**Proteome of an oxaborole-resistant Pseudomonas aeruginosa mutant (mutant 11) compared with its wild-type parent (1 to 254 of 1017)**

Oxaboroles are boron-containing antimicrobial compounds, several of which inhibit leucyl-tRNA synthetase. This comparison sets whole-cell proteomes of a P. aeruginosa PA14 mutant selected for oxaborole resistance against the wild type, both grown in LB to early stationary phase. Gene names follow the PAO1 reference proteome used for identification.

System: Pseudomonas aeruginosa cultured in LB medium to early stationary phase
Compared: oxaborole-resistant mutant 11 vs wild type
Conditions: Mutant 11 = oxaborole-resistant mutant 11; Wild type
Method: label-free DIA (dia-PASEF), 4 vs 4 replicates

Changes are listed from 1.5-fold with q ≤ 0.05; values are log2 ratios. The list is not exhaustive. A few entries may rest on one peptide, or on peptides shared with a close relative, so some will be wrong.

Of 2815 proteins compared, 498 were higher and 519 lower in “Mutant 11” than in “Wild type”.

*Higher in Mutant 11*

| symbol | protein | log2 ratio | replicates agreeing | q |
| --- | --- | --- | --- | --- |
| PA4714 | DUF411 domain-containing protein | +5.4 | 4/4 | 1e-06 |
| ccoN1 | cytochrome-c oxidase | +3.6 | 4/4 | 3e-05 |
| PA2491 | Probable oxidoreductase | +3.5 | 4/4 | 1e-08 |
| PA2813 | Probable glutathione S-transferase | +3.5 | 4/4 | 2e-06 |
| PA2812 | Probable ATP-binding component of ABC transporter | +3.1 | 4/4 | 7e-06 |
| slyD | Peptidyl-prolyl cis-trans isomerase | +3.0 | 4/4 | 0.0002 |
| rpoZ | DNA-directed RNA polymerase subunit omega | +2.9 | 4/4 | 0.006 |
| xenB | Xenobiotic reductase | +2.9 | 4/4 | 4e-08 |
| PA0318 | Fumarylacetoacetase-like C-terminal domain-containing protein | +2.7 | 4/4 | 0.0003 |
| rpmF | Large ribosomal subunit protein bL32 | +2.7 | 4/4 | 0.0003 |
| erpA | Iron-sulfur cluster insertion protein ErpA | +2.5 | 4/4 | 2e-05 |
| moaB1 | Molybdenum cofactor biosynthesis protein B | +2.2 | 4/4 | 0.0003 |
| PA4639 | Lipoprotein | +2.2 | 4/4 | 0.0005 |
| PA3694 | Lipoprotein | +2.2 | 4/4 | 0.0005 |
| PA4319 | Stage II sporulation protein M | +2.1 | 4/4 | 0.0002 |
| putP | Sodium/proline symporter | +2.1 | 4/4 | 0.0006 |
| PA1470 | Probable short-chain dehydrogenase | +2.1 | 4/4 | 0.0002 |
| hfq | RNA-binding protein Hfq | +2.1 | 4/4 | 0.0001 |
| PA4354 | HTH arsR-type domain-containing protein | +2.1 | 4/4 | 8e-05 |
| PA1274 | Nitroreductase domain-containing protein | +2.1 | 4/4 | 0.007 |
| ppnP | Pyrimidine/purine nucleoside phosphorylase | +2.1 | 4/4 | 0.006 |
| proC | Pyrroline-5-carboxylate reductase | +2.1 | 4/4 | 3e-05 |
| rplC | Large ribosomal subunit protein uL3 | +2.0 | 4/4 | 0.0004 |
| PA1333 | Lipoprotein | +2.0 | 4/4 | 9e-05 |
| iscR | IscR | +1.9 | 4/4 | 0.001 |
| PA3306 | Fe2OG dioxygenase domain-containing protein | +1.9 | 4/4 | 0.004 |
| PA1624 | Uncharacterized protein PA1624 | +1.9 | 4/4 | 0.009 |
| rpsL | Small ribosomal subunit protein uS12 | +1.8 | 4/4 | 0.0004 |
| ccmH | Cytochrome c-type biogenesis protein CcmH | +1.8 | 4/4 | 0.0001 |
| PA0732 | L,D-transpeptidase catalytic domain-containing protein | +1.8 | 4/4 | 0.0001 |
| PA0528 | Probable transcriptional regulator | +1.8 | 4/4 | 0.0007 |
| PA2946 | Cobalt transporter | +1.8 | 4/4 | 0.0003 |
| PA2666 | 6-carboxy-5,6,7,8-tetrahydropterin synthase | +1.8 | 4/4 | 0.003 |
| phnW | 2-aminoethylphosphonate--pyruvate transaminase | +1.8 | 4/4 | 0.0006 |
| pth | Peptidyl-tRNA hydrolase | +1.8 | 4/4 | 7e-05 |
| holA | DNA polymerase III subunit delta | +1.7 | 4/4 | 0.0009 |
| PA5414 | Secreted protein | +1.7 | 4/4 | 0.0003 |
| PA4181 | B3/B4 tRNA-binding domain-containing protein | +1.7 | 4/4 | 0.001 |
| PA4353 | ACP phosphodiesterase | +1.7 | 4/4 | 5e-06 |
| trpG | Anthranilate synthase component 2 | +1.7 | 4/4 | 0.0005 |
| lptC | Lipopolysaccharide export system protein LptC | +1.7 | 4/4 | 0.0002 |
| trmL | tRNA (cytidine(34)-2'-O)-methyltransferase | +1.7 | 4/4 | 0.001 |
| PA3173 | Probable short-chain dehydrogenase | +1.7 | 4/4 | 0.0001 |
| apaG | Protein ApaG | +1.7 | 4/4 | 0.002 |
| phnX | Phosphonoacetaldehyde hydrolase | +1.7 | 4/4 | 0.003 |
| rpsH | Small ribosomal subunit protein uS8 | +1.7 | 4/4 | 9e-05 |
| PA2177 | histidine kinase | +1.7 | 4/4 | 0.004 |
| rpsK | Small ribosomal subunit protein uS11 | +1.6 | 4/4 | 0.0002 |
| PA1608 | Probable chemotaxis transducer | +1.6 | 4/4 | 0.002 |
| secF | Protein translocase subunit SecF | +1.6 | 4/4 | 0.0008 |
| ptsH | Phosphocarrier protein HPr | +1.6 | 4/4 | 0.002 |
| anr | Transcriptional activator protein anr | +1.6 | 4/4 | 0.0003 |
| gcvT2 | aminomethyltransferase | +1.6 | 4/4 | 1e-05 |
| nqrF | Na(+)-translocating NADH-quinone reductase subunit F | +1.6 | 4/4 | 0.0003 |
| PA5195 | Heat shock protein 15 | +1.6 | 4/4 | 0.0002 |
| PA3753 | Uncharacterized protein PA3753 | +1.6 | 4/4 | 1e-05 |
| glpD | Glycerol-3-phosphate dehydrogenase | +1.6 | 4/4 | 6e-06 |
| ccoP1 | Cbb3-type cytochrome c oxidase subunit | +1.6 | 4/4 | 6e-06 |
| rplP | Large ribosomal subunit protein uL16 | +1.5 | 4/4 | 7e-05 |
| PA0634 | Phage tail assembly chaperone | +1.5 | 4/4 | 0.002 |
| PA2126 | ParB/Sulfiredoxin domain-containing protein | +1.5 | 4/4 | 0.005 |
| PA2032 | Probable transcriptional regulator | +1.5 | 4/4 | 0.01 |
| serC | Phosphoserine aminotransferase | +1.5 | 4/4 | 0.001 |
| PA0502 | Probable biotin biosynthesis protein bioH | +1.5 | 4/4 | 0.03 |
| estX | EstX | +1.5 | 4/4 | 0.0002 |
| PA3674 | Lipoprotein | +1.5 | 4/4 | 0.005 |
| folA | Dihydrofolate reductase | +1.5 | 4/4 | 0.0007 |
| rlmN | Dual-specificity RNA methyltransferase RlmN | +1.4 | 4/4 | 0.0009 |
| PA2266 | Probable cytochrome c | +1.4 | 4/4 | 0.004 |
| PA2993 | FAD:protein FMN transferase | +1.4 | 4/4 | 0.002 |
| PA2973 | Probable peptidase | +1.4 | 4/4 | 0.0003 |

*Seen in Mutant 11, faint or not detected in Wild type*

| gene name | protein | replicates detected |
| --- | --- | --- |
| dusC | tRNA-dihydrouridine(16) synthase | 4/4 |
| mexF | Efflux pump membrane transporter | 4/4 |
| PA2980 | UPF0434 protein PA2980 | 4/4 |
| tesA | Esterase TesA | 4/4 |
| PA3234 | Probable sodium:solute symporter | 4/4 |
| PA5530 | Probable MFS dicarboxylate transporter | 4/4 |
| PA1926 | YcaO domain-containing protein | 4/4 |
| phnB | Anthranilate synthase component 2, pyocyanine specific | 4/4 |
| PA5370 | Probable major facilitator superfamily (MFS) transporter | 4/4 |
| PA4222 | Probable ATP-binding component of ABC transporter | 4/4 |
| PA0377 | Transmembrane protein | 4/4 |
| chpC | Probable chemotaxis protein | 4/4 |
| PA0284 | DUF2292 domain-containing protein | 4/4 |
| PA4827 | Arylamine N-acetyltransferase | 4/4 |
| folB | 7,8-dihydroneopterin aldolase | 4/4 |
| PA2604 | Uncharacterized protein PA2604 | 4/4 |
| PA2759 | Lipoprotein | 4/4 |
| PA4478 | dTTP/UTP pyrophosphatase | 4/4 |
| PA0545 | FAD-binding FR-type domain-containing protein | 4/4 |
| PA0813 | Aminotransferase class V domain-containing protein | 4/4 |
| trpB | Tryptophan synthase beta chain | 4/4 |
| PA4371 | Cytochrome c domain-containing protein | 4/4 |
| rnfG | Ion-translocating oxidoreductase complex subunit G | 4/4 |
| PA5430 | Sulphur transport domain-containing protein | 4/4 |
| PA2879 | Probable transcriptional regulator | 4/4 |
| queC | 7-cyano-7-deazaguanine synthase | 4/4 |
| PA3454 | Probable acyl-CoA thiolase | 4/4 |
| aspP | ADP-ribose pyrophosphatase | 4/4 |
| PA1970 | Lipoprotein | 4/4 |
| PA0624 | Phage tail assembly protein | 4/4 |
| glpE | Thiosulfate sulfurtransferase GlpE | 4/4 |
| PA2745 | Probable hydrolase | 4/4 |
| fdx | 2Fe-2S ferredoxin | 4/4 |
| PA4794 | N-acetyltransferase domain-containing protein | 4/4 |
| PA1316 | Probable major facilitator superfamily (MFS) transporter | 4/4 |
| PA2598 | Luciferase-like domain-containing protein | 4/4 |
| dusB | tRNA-dihydrouridine synthase B | 4/4 |
| hitB | Iron (III)-transport system permease HitB | 4/4 |
| PA4396 | Probable two-component response regulator | 4/4 |
| PA2486 | Uncharacterized protein | 4/4 |
| rcsF | Putative S-adenosylmethionine-dependent methyltransferase RcsF | 4/4 |
| PA1408 | Uncharacterized protein | 4/4 |
| PA0191 | Probable transcriptional regulator | 4/4 |
| PA0825 | TM2 domain-containing protein | 4/4 |
| PA1617 | Probable AMP-binding enzyme | 4/4 |
| PA4183 | VOC family protein | 4/4 |
| PA3018 | Uncharacterized protein | 4/4 |
| PA4048 | TIGR02281 family clan AA aspartic protease | 4/4 |
| piuA | Probable TonB-dependent siderophore receptor PiuA | 4/4 |
| PA3106 | Uncharacterized oxidoreductase PA3106 | 4/4 |
| creB | Two-component response regulator CreB | 4/4 |
| fecA | Fe(III) dicitrate transport protein FecA | 4/4 |
| moeA1 | Molybdopterin molybdenumtransferase | 4/4 |
| PA2706 | CENP-V/GFA domain-containing protein | 4/4 |
| PA0653 | OsmC family protein | 4/4 |
| PA1679 | N-acetyltransferase | 4/4 |
| PA4914 | Probable transcriptional regulator | 4/4 |
| PA4424 | UPF0102 protein PA4424 | 4/4 |
| PA2602 | 3-mercaptopropionate dioxygenase | 4/4 |
| PA0661 | Protoporphyrinogen IX oxidase | 4/4 |
| nfuA | Fe/S biogenesis protein NfuA | 4/4 |
| tyrS1 | Tyrosine--tRNA ligase 1 | 4/4 |
| PA3961 | Probable ATP-dependent helicase | 4/4 |
| dut | Deoxyuridine 5'-triphosphate nucleotidohydrolase | 4/4 |
| PA3200 | Polymerase/histidinol phosphatase N-terminal domain-containing protein | 4/4 |
| azoR3 | FMN-dependent NADH:quinone oxidoreductase 3 | 4/4 |
| tesB | Acyl-CoA thioesterase II | 4/4 |
| PA3782 | Probable transcriptional regulator | 4/4 |
| PA0227 | 3-oxoadipate CoA-transferase | 4/4 |
| PA0602 | Probable binding protein component of ABC transporter | 4/4 |
| cyaB | CyaB | 4/4 |
| ubiT | Ubiquinone biosynthesis accessory factor UbiT | 4/4 |

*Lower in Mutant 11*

| gene | protein name | log2 ratio | replicates agreeing | q |
| --- | --- | --- | --- | --- |
| phzD1/phzD2 | Phenazine biosynthesis protein PhzD1 | -5.4 | 4/4 | 5e-06 |
| phzC1 | Phospho-2-dehydro-3-deoxyheptonate aldolase | -5.3 | 4/4 | 2e-05 |
| chiC | chitinase | -5.3 | 2/2 | 1e-06 |
| cbpD | Chitin-binding protein CbpD | -4.4 | 4/4 | 4e-06 |
| phzE1 | anthranilate synthase | -4.4 | 4/4 | 4e-06 |
| PA1688 | Uncharacterized protein | -4.3 | 4/4 | 2e-06 |
| PA3726 | YaeQ family protein | -4.0 | 3/3 | 6e-06 |
| lasA | Protease LasA | -3.8 | 2/2 | 1e-05 |
| PA3829 | Xaa-Pro dipeptidyl-peptidase-like domain-containing protein | -3.8 | 4/4 | 1e-05 |
| phzB1 | Phenazine biosynthesis protein PhzB1 | -3.7 | 4/4 | 4e-08 |
| PA4492 | DUF2135 domain-containing protein | -3.6 | 4/4 | 0.0003 |
| PA0122 | Hemolysin | -3.6 | 3/3 | 6e-06 |
| PA1464 | Probable purine-binding chemotaxis protein | -3.4 | 4/4 | 7e-06 |
| phzG1 | Probable pyridoxamine 5'-phosphate oxidase | -3.3 | 4/4 | 4e-05 |
| PA4078 | Probable nonribosomal peptide synthetase | -3.2 | 4/4 | 7e-07 |
| oprD | Porin D | -3.1 | 4/4 | 3e-08 |
| agmR | Glycerol metabolism activator | -3.1 | 2/2 | 2e-05 |
| mucA | Sigma factor AlgU negative regulatory protein | -3.1 | 4/4 | 2e-05 |
| PA4738 | UPF0337 protein PA4738 | -3.0 | 4/4 | 7e-06 |
| PA2331 | Carboxymuconolactone decarboxylase-like domain-containing protein | -3.0 | 4/4 | 2e-05 |
| phzS | 5-methylphenazine-1-carboxylate 1-monooxygenase | -3.0 | 4/4 | 2e-05 |
| PA4651 | Probable pili assembly chaperone | -2.8 | 2/2 | 4e-05 |
| phzM | Phenazine-1-carboxylate N-methyltransferase | -2.8 | 4/4 | 3e-05 |
| PA1530 | Transmembrane protein | -2.8 | 4/4 | 4e-06 |
| PA4739 | BON domain-containing protein | -2.8 | 4/4 | 0.0005 |
| clpP2 | ATP-dependent Clp protease proteolytic subunit 2 | -2.7 | 4/4 | 1e-05 |
| PA3332 | Uncharacterized PhzA/B-like protein PA3332 | -2.7 | 4/4 | 3e-05 |
| PA0565 | Carboxymuconolactone decarboxylase-like domain-containing protein | -2.7 | 4/4 | 6e-06 |
| PA3347 | STAS domain-containing protein | -2.6 | 4/4 | 6e-06 |
| phzH | asparagine synthase (glutamine-hydrolyzing) | -2.6 | 4/4 | 0.0006 |
| algH | UPF0301 protein AlgH | -2.5 | 2/2 | 0.0002 |
| PA1660 | Type VI secretion system baseplate subunit TssF | -2.5 | 3/3 | 0.0006 |
| glcE | Glycolate oxidase subunit GlcE | -2.5 | 2/2 | 0.001 |
| PA4049 | Solute-binding protein family 3/N-terminal domain-containing protein | -2.5 | 2/2 | 0.002 |
| PA2134 | DUF4142 domain-containing protein | -2.4 | 2/2 | 0.008 |
| nrdJb | ribonucleoside-diphosphate reductase | -2.4 | 4/4 | 0.0001 |
| PA2544 | N-acetyltransferase domain-containing protein | -2.4 | 4/4 | 1e-05 |
| dht | D-hydantoinase/dihydropyrimidinase | -2.3 | 3/3 | 0.0001 |
| metE | 5-methyltetrahydropteroyltriglutamate--homocysteine methyltransferase | -2.3 | 4/4 | 7e-05 |
| PA1817 | SnoaL-like domain-containing protein | -2.3 | 4/4 | 1e-05 |
| PA5028 | AAA domain-containing protein | -2.3 | 4/4 | 0.0002 |
| mscL | Large-conductance mechanosensitive channel | -2.3 | 3/3 | 0.0001 |
| PA0987 | Integrase catalytic domain-containing protein | -2.3 | 2/2 | 0.003 |
| PA2363 | Type VI secretion system baseplate subunit TssK | -2.3 | 4/4 | 5e-05 |
| PA0586 | SpoVR family protein | -2.3 | 2/2 | 0.0003 |
| PA2330 | Acyl-CoA dehydrogenase/oxidase N-terminal domain-containing protein | -2.2 | 4/4 | 1e-05 |
| PA2171 | Hemerythrin-like domain-containing protein | -2.2 | 4/4 | 4e-05 |
| mgtA | Magnesium-transporting ATPase, P-type 1 | -2.2 | 4/4 | 0.0001 |
| acpP2 | Acyl carrier protein 2 | -2.2 | 4/4 | 3e-05 |
| nqrD | Na(+)-translocating NADH-quinone reductase subunit D | -2.1 | 4/4 | 0.006 |
| mmsA | Methylmalonate-semialdehyde dehydrogenase [acylating] | -2.1 | 4/4 | 0.0004 |
| PA3327 | Probable non-ribosomal peptide synthetase | -2.1 | 4/4 | 3e-05 |
| PA1358 | PhnB-like domain-containing protein | -2.1 | 3/3 | 0.0004 |
| mcpB | Methyl-accepting chemotaxis protein McpB | -2.1 | 4/4 | 1e-05 |
| PA4357 | Transcriptional regulator HTH-type FeoC domain-containing protein | -2.0 | 4/4 | 0.0003 |
| bauA | Beta-alanine--pyruvate aminotransferase | -2.0 | 4/4 | 4e-05 |
| PA1658 | Type VI secretion system contractile sheath large subunit | -2.0 | 4/4 | 4e-05 |
| katE | Catalase HPII | -2.0 | 4/4 | 0.0004 |
| PA0057 | Metallo-beta-lactamase domain-containing protein | -2.0 | 4/4 | 2e-05 |
| PA2021 | DUF3203 family protein | -2.0 | 3/3 | 0.0002 |
| PA3329 | Phthiocerol/phthiodiolone dimycocerosyl transferase | -2.0 | 4/4 | 0.0005 |
| PA1216 | Methyltransferase domain-containing protein | -1.9 | 4/4 | 2e-05 |
| PA3328 | Probable FAD-dependent monooxygenase | -1.9 | 4/4 | 0.0001 |
| PA0444 | N-carbamoyl-beta-alanine amidohydrolase | -1.9 | 4/4 | 9e-05 |
| PA2433 | Secreted protein | -1.9 | 4/4 | 0.0003 |
| PA5381 | Uncharacterized protein | -1.9 | 3/3 | 0.0002 |
| PA5220 | Uncharacterized protein | -1.9 | 4/4 | 0.0009 |
| PA2152 | maltose alpha-D-glucosyltransferase | -1.9 | 2/2 | 0.0001 |
| PA2329 | Probable ATP-binding component of ABC transporter | -1.9 | 2/2 | 0.0002 |
| hcnB | Hydrogen cyanide synthase subunit HcnB | -1.9 | 4/4 | 1e-05 |
| exsD | Transcriptional antiactivator ExsD | -1.9 | 4/4 | 5e-05 |
| PA4642 | Aminopeptidase | -1.9 | 4/4 | 0.0002 |

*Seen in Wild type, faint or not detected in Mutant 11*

| gene | protein name | replicates detected |
| --- | --- | --- |
| phzF1 | Trans-2,3-dihydro-3-hydroxyanthranilate isomerase | 4/4 |
| phzB2 | Phenazine biosynthesis protein PhzB2 | 4/4 |
| phzA1 | Phenazine biosynthesis protein PhzA1 | 4/4 |
| mexH | Probable Resistance-Nodulation-Cell Division (RND) efflux membrane fusion protein | 4/4 |
| PA2069 | Probable carbamoyl transferase | 4/4 |
| PA2135 | Probable transporter | 4/4 |
| pscQ | Translocation protein in type III secretion | 4/4 |
| mexI | Probable Resistance-Nodulation-Cell Division (RND) efflux transporter | 4/4 |
| PA0351 | Phosphoesterase | 4/4 |
| exsE | Type III secretion regulatory protein ExsE | 4/4 |
| pcrH | Regulatory protein PcrH | 4/4 |
| PA0221 | Probable aminotransferase | 4/4 |
| PA3520 | HMA domain-containing protein | 4/4 |
| PA2864 | DoxX family protein | 4/4 |
| PA1063 | Uncharacterized protein | 4/4 |
| PA0959 | HIT domain-containing protein | 4/4 |
| pscB | Type III export apparatus protein | 4/4 |
| PA1888 | Alpha/beta hydrolase | 4/4 |
| wspB | CheW-like domain-containing protein | 4/4 |
| pscC | Type 3 secretion system secretin | 4/4 |
| PA4624 | POTRA domain-containing protein | 4/4 |
| PA1731 | DUF403 domain-containing protein | 4/4 |
| PA1312 | Probable transcriptional regulator | 4/4 |
| PA1166 | Dienelactone hydrolase domain-containing protein | 4/4 |
| exsB | Type 3 secretion system pilotin | 4/4 |
| hcpA | Major exported protein | 4/4 |
| PA4703 | TfoX C-terminal domain-containing protein | 4/4 |
| PA2196 | Probable transcriptional regulator | 4/4 |
| pcrD | Type III secretory apparatus protein PcrD | 4/4 |
| cioA | Cyanide insensitive terminal oxidase | 4/4 |
| PA2201 | Uncharacterized protein | 4/4 |
| PA1887 | Secreted protein | 4/4 |
| PA1067 | Probable transcriptional regulator | 4/4 |
| znuC | Zinc import ATP-binding protein ZnuC | 4/4 |
| PA1299 | UPF0260 protein PA1299 | 4/4 |
| sigX | ECF sigma factor SigX | 4/4 |
| cheR2 | Chemotaxis protein methyltransferase 2 | 4/4 |
| PA0440 | Probable oxidoreductase | 4/4 |
| PA5153 | Amino acid (Lysine/arginine/ornithine/histidine/octopine) ABC transporter periplasmic binding protein | 4/4 |

Phenazine biosynthesis enzymes fell most sharply, some by about 40-fold, and several were not detected in the mutant. Meanwhile MexF appeared and the MexT targets PA2813, PA2812 and XenB rose several-fold. The porin OprD and secreted factors such as LasA, ChiC and CbpD also fell, consistent with a MexEF-OprN-overexpressing state with reduced quorum-sensing output.